## Phragmoplastin interacting protein 1 (PHIP1) in Arabidopsis thaliana [Q9M3B8]

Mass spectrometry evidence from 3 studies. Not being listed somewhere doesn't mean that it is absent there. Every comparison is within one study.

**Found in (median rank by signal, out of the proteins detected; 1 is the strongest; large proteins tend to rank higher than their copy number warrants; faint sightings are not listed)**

- mature pollen — #2600 of 3700 (1 study)
- cell suspension culture — #3200 of 4800 (1 study)

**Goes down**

- Arabidopsis thaliana cell suspension cultures; light-grown vs dark-grown: 1.8x (n=4)

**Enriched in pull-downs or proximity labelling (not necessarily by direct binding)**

- anti-GFP pull-downs from nuclear extracts of induced inflorescences of Arabidopsis thaliana pSPL:SPL-GFP pAP1:AP1-GR ap1 cal plants at 9 days after induction vs nuclear extracts of induced inflorescences of Arabidopsis thaliana pSPL:SPL-GFP pAP1:AP1-GR ap1 cal plants at 9 days after induction; SPL-GFP anti-GFP pull-down vs input: 3.7x (n=4)